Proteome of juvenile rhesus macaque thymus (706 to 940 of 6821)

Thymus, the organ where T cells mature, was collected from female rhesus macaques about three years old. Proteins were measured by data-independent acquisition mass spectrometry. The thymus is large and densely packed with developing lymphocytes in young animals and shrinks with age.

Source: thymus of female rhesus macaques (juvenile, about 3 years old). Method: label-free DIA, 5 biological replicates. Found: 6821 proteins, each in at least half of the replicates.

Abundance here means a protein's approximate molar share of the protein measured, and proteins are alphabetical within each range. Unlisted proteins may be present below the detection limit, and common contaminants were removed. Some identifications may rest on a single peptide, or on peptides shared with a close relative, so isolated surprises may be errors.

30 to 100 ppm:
id	protein name
A0A1D5Q0P9	
A0A1D5Q490	
A0A1D5Q649	
A0A1D5Q6M3	
A0A1D5Q8V1	
A0A1D5QA53	
A0A1D5QA97	
A0A1D5QF15	T cell receptor alpha variable 12-3
A0A1D5QIE6	
A0A1D5QJK4	
A0A1D5QLD7	
A0A1D5QMF5	
A0A1D5QNC7	
A0A1D5QSH8	MICOS complex subunit MIC13
A0A1D5QSQ7	
A0A1D5QST3	
A0A1D5QTK4	
A0A1D5R2G8	
A0A1D5R4Q7	
A0A1D5RAJ7	
A0A1D5RAS1	
A0A1D5RDY2	
A0A1D5RED3	
A0A1D5RJ46	
A0A1D5RJI4	
ACLY	ATP-citrate synthase
ACO1	Cytoplasmic aconitate hydratase
ACOT7	palmitoyl-CoA hydrolase
ACTN4	Actinin alpha 4
ACTR2	Actin-related protein 2
AIP	peptidylprolyl isomerase
AK3	Adenylate kinase 3
AKR1A1	Aldo-keto reductase family 1 member A1
ALDH1L1	10-formyltetrahydrofolate dehydrogenase
ALDH6A1	Methylmalonate-semialdehyde/malonate-semialdehyde dehydrogenase [acylating], mitochondrial
ALDH9A1	4-trimethylaminobutyraldehyde dehydrogenase
ALPI	Alkaline phosphatase
ANXA4	Annexin
ANXA7	Annexin
AP5S1	Protein C20orf29
APBB1IP	Amyloid beta A4 precursor protein-binding family B member 1-interacting protein
APEX1	DNA repair nuclease/redox regulator APEX1
APOA1BP	NAD(P)H-hydrate epimerase
APOE	Apolipoprotein E
ARHGDIA	Rho GDP-dissociation inhibitor 1
ATP1B1	Sodium/potassium-transporting ATPase subunit beta
ATP5E	ATP synthase F1 subunit epsilon
ATP5PD	ATP synthase peripheral stalk subunit d, mitochondrial
ATP6V1B2	Vacuolar proton pump subunit B
ATP8	ATP synthase complex subunit 8
BDH1	D-beta-hydroxybutyrate dehydrogenase, mitochondrial
CASP3	Caspase-3
CBR1	Carbonyl reductase (NADPH)
CBX3	Chromobox 3
CCAR2	Cell cycle and apoptosis regulator 2
CCT5	T-complex protein 1 subunit epsilon
CD1B	CD1b
CD36	Platelet glycoprotein 4
CD47	Leukocyte surface antigen CD47
CD74	Ia antigen-associated invariant chain
CELF2	CUGBP Elav-like family member 2
CLNS1A	Methylosome subunit pICln
CNN2	Calponin
COMT	Catechol O-methyltransferase
CORO1B	Coronin
CPSF6	Cleavage and polyadenylation specificity factor subunit 6
CPVL	Carboxypeptidase
CSE1L	Exportin-2
CSK	Tyrosine-protein kinase
CYRIB	CYFIP related Rac1 interactor B
DARS1	Aspartate--tRNA ligase, cytoplasmic
DBNL	Drebrin-like protein
DGKA	Diacylglycerol kinase
DNAJC9	DnaJ homolog subfamily C member 9
drb1	MHC class II antigen
DSP	Desmoplakin
DUT	Deoxyuridine 5'-triphosphate nucleotidohydrolase
DYNLRB1	Dynein light chain roadblock
ECHDC1	Ethylmalonyl-CoA decarboxylase
EFTUD2	116 kDa U5 small nuclear ribonucleoprotein component
EGK_00506	Tyrosine-protein kinase
EGK_00864	Hyaluronan/mRNA-binding protein domain-containing protein
EGK_03116	NADH-cytochrome b5 reductase
EGK_03985	Transmembrane protein 43
EGK_04078	Leukotriene A(4) hydrolase
EGK_05707	Ig-like domain-containing protein
EGK_07118	Thymocyte nuclear protein 1
EGK_08570	Dynein light chain
EGK_09812	Basigin
EGK_10517	Cytochrome c oxidase subunit 7A1, mitochondrial
EGK_11300	BHLH domain-containing protein
EGK_11809	Histidine-rich glycoprotein
EGK_12030	Large ribosomal subunit protein uL6
EGK_12095	Serotransferrin
EGK_14010	26S proteasome regulatory subunit 7
EGK_15643	Phosphopentomutase
EGK_16379	Neuronal axonal membrane protein NAP-22
EGK_18954	Transcription elongation factor
EGK_20887	Lysosome-associated membrane glycoprotein 2
EGK_20902	Cohesin subunit SA
EGK_21185	NAD(P) transhydrogenase, mitochondrial
EGK_21465	Large ribosomal subunit protein eL33
EHD1	EH domain-containing protein 1
EHD2	EH domain containing 2
ELANE	Elastase, neutrophil expressed
ETFDH	Electron transfer flavoprotein-ubiquinone oxidoreductase
F6S3R4	
F6T0E0	
F6U0I9	
F6VZ47	
F6W8L6	
F6YPE2	
F6Z9J9	
F7ALX8	
F7FVR3	
F7GF27	
F7GG28	
F7GX08	
F7H7B1	
F7HHF9	26S proteasome regulatory subunit 4
F7HK90	
F7HPF0	
FH	Fumarate hydratase, mitochondrial
FKBP2	peptidylprolyl isomerase
FKBP3	peptidylprolyl isomerase
FN1	Fibronectin
FUBP3	Far upstream element-binding protein 3
FYB1	FYN-binding protein 1
GALK1	Galactokinase
GC	Vitamin D-binding protein
GFPT2	glutamine--fructose-6-phosphate transaminase (isomerizing)
GLO1	Lactoylglutathione lyase
GPD2	Glycerol-3-phosphate dehydrogenase
GRAP2	Adapter protein GRID
GTF2I	General transcription factor II-I
H2AC12	Histone H2A
H9H2M7	
H9H302	Immunoglobulin lambda variable 3-9
H9H3N2	
HCFC1	Host cell factor 1
HLA-DRB1	Major histocompatibility complex, class II, DR beta 1
HMGA1	High mobility group protein HMG-I/HMG-Y
HMGB3	High mobility group protein B3
HSDL2	Hydroxysteroid dehydrogenase-like protein 2
HSPA4	Heat shock 70 kDa protein 4
I2CUK8	
IDH3G	Isocitrate dehydrogenase [NAD] subunit, mitochondrial
IL16	Pro-interleukin-16
ITGB1	Integrin beta
KARS	Lysine--tRNA ligase
KPNB1	Importin subunit beta-1
LMAN2	Lectin, mannose binding 2
LOC106992427	RNA-binding protein 14
LOC106999718	40S ribosomal protein S26
LOC696134	Uncharacterized protein
LOC705696	Eukaryotic translation initiation factor 3 subunit C
LSM6	U6 snRNA-associated Sm-like protein LSm6
LUC7L	LUC7 like
LYPLA1	Acyl-protein thioesterase 1
LYZF1	Lysozyme C
Mamu-DQA1	MHC class II antigen
MAT2A	S-adenosylmethionine synthase
MCM5	DNA replication licensing factor MCM5
MGST2	Microsomal glutathione S-transferase 2
MPO	Myeloperoxidase
MPST	Sulfurtransferase
MYO1C	Unconventional myosin-Ic
NAPA	Alpha-soluble NSF attachment protein
NDUFB4	NADH dehydrogenase [ubiquinone] 1 beta subcomplex subunit 4
NDUFB8	NADH dehydrogenase [ubiquinone] 1 beta subcomplex subunit 8, mitochondrial
NDUFC2	NADH dehydrogenase [ubiquinone] 1 subunit C2
NDUFS2	NADH dehydrogenase [ubiquinone] iron-sulfur protein 2, mitochondrial
NDUFS5	NADH dehydrogenase [ubiquinone] iron-sulfur protein 5
NOP58	Nucleolar protein 58
NPEPPS	Aminopeptidase
OGDHL	2-oxoglutarate dehydrogenase-like, mitochondrial
OXSR1	Serine/threonine-protein kinase OSR1
PAFAH1B3	Platelet-activating factor acetylhydrolase IB subunit alpha1
PCBD1	Pterin-4-alpha-carbinolamine dehydratase
PDCD6IP	Programmed cell death 6-interacting protein
PDLIM1	PDZ and LIM domain 1
PECR	Peroxisomal trans-2-enoyl-CoA reductase
PFKP	ATP-dependent 6-phosphofructokinase
PGLS	6-phosphogluconolactonase
PGRMC2	Membrane-associated progesterone receptor component 2
PPA2	Inorganic pyrophosphatase
PPP1CA	Serine/threonine-protein phosphatase
PSIP1	PC4 and SFRS1-interacting protein
PSMC5	26S proteasome regulatory subunit 8
PSMD8	26S proteasome non-ATPase regulatory subunit 8
PSPC1	Paraspeckle component 1
PYGM	Alpha-1,4 glucan phosphorylase
RAB2A	small monomeric GTPase
RAVER1	Intercellular adhesion molecule 3
RHOG	Rho-related GTP-binding protein RhoG
ROAD-1	Oral alpha defensin 1
RPL32	Ribosomal protein L32
RTCB	RNA-splicing ligase RtcB homolog
SAMHD1	Deoxynucleoside triphosphate triphosphohydrolase SAMHD1
SAR1B	small monomeric GTPase
SELENOH	Selenoprotein H
SF3A1	Splicing factor 3A subunit 1
SF3A3	Splicing factor 3A subunit 3
SF3B1	Splicing factor 3B subunit 1
SF3B6	Splicing factor 3B subunit 6
SGTA	Small glutamine-rich tetratricopeptide repeat-containing protein alpha
SH2D1A	SH2 domain-containing protein 1A
SLC25A10	Mitochondrial dicarboxylate carrier
SLC25A40	Mitochondrial glutathione transporter SLC25A40
SLC43A3	Solute carrier family 43 member 3
SLFN5	Schlafen family member 5
SNRNP200	U5 small nuclear ribonucleoprotein 200 kDa helicase
SNRPA1	Small nuclear ribonucleoprotein polypeptide A'
SNX1	Sorting nexin-1
SNX3	Sorting nexin-3
SRP14	Signal recognition particle 14 kDa protein
SRSF11	Serine and arginine rich splicing factor 11
SRSF9	Serine/arginine-rich splicing factor 9
SSB	La ribonucleoprotein
SSBP1	Single-stranded DNA-binding protein, mitochondrial
SSR1	Translocon-associated protein subunit alpha
STOML3	Stomatin like 3
SUPT16H	FACT complex subunit
SYPL1	Synaptophysin like 1
TARDBP	TAR DNA-binding protein 43
TLN2	Talin 2
TUBA1B	Tubulin alpha chain
TXNL1	Thioredoxin-like protein 1
U2AF1	U2 small nuclear RNA auxiliary factor 1
UBE2K	Ubiquitin-conjugating enzyme E2 K
VAPA	Vesicle-associated membrane protein-associated protein A
VPS26A	VPS26, retromer complex component A
WIPF1	WAS/WASL interacting protein family member 1
ZNHIT6	Box C/D snoRNA protein 1
ZYX	Zyxin